Title: FAH, Fumarylacetoacetase, Sus scrofa [A0A5G2QPJ7]

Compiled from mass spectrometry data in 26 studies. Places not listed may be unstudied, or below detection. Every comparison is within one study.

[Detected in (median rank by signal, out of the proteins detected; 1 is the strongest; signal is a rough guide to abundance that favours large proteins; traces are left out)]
• liver | rank 88 of 3700 (2 studies, 82 to 93)
• kidney | rank 130 of 3300 (1 study)
• fermented sausage (Sus scrofa with Lactococcus lactis) | rank 390 of 1900 (1 study)
• breast | rank 420 of 2200 (1 study)
• pancreas | rank 1000 of 6500 (2 studies, 970 to 1000)
• airway leukocytes | rank 630 of 2400 (1 study)
• left atrium | rank 1100 of 5200 (1 study)
• artery | rank 740 of 2100 (1 study)
• right atrium | rank 1200 of 5200 (1 study)
• right ventricle | rank 1200 of 5000 (1 study)
• lung | rank 1200 of 4200 (2 studies, 1100 to 1200)
• lung | rank 1300 of 4600 (1 study)
• left ventricle | rank 1400 of 5000 (1 study)
• stomach pylorus | rank 1100 of 3000 (1 study)
• granulosa cells | rank 1200 of 3100 (1 study)
• heart left ventricle | rank 1300 of 3500 (1 study)
• lung lower lobe | rank 1300 of 3200 (1 study)
• lung upper lobe | rank 1300 of 2900 (1 study)
• skeletal muscle | rank 1300 of 3000 (1 study)
• longissimus dorsi muscle | rank 1800 of 5100 (1 study)
• proximal colon | rank 1500 of 3500 (1 study)
• caudate nucleus | rank 1800 of 5100 (1 study)
• pancreatic ductal organoids | rank 2400 of 8300 (1 study)
• peripheral blood mononuclear cells | rank 1500 of 2800 (1 study)
• heart | rank 1500 of 2400 (1 study)
• ileum | rank 1800 of 3300 (1 study)
• cecum | rank 1900 of 3500 (1 study)
• endometrium | rank 2400 of 5100 (1 study)
• jejunum | rank 2000 of 3500 (1 study)
• distal colon | rank 2000 of 3200 (1 study)
• duodenum | rank 2100 of 3500 (1 study)
• cerebral cortex | rank 2600 of 4600 (1 study)
• anterior pituitary cells | rank 4400 of 6400 (1 study)

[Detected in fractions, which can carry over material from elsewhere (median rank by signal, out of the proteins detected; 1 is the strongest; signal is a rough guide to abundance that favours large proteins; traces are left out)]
• liver, cytosol | rank 30 of 1300 (1 study)
• kidney, cytosol | rank 78 of 1600 (1 study)
• liver, microsomes | rank 260 of 1800 (1 study)
• liver, microsomes | rank 360 of 1600 (1 study)

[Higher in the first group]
• abdominal sepsis with early APRV vs sham laparotomy, in blood plasma of female Yorkshire pigs depleted of abundant proteins, 36 h into the experiment: 4.7-fold (n=4)
• 6 months vs 0 months old, large-body Lijiang pigs, in longissimus dorsi muscle of large-body Lijiang pigs: 1.7-fold (n=3)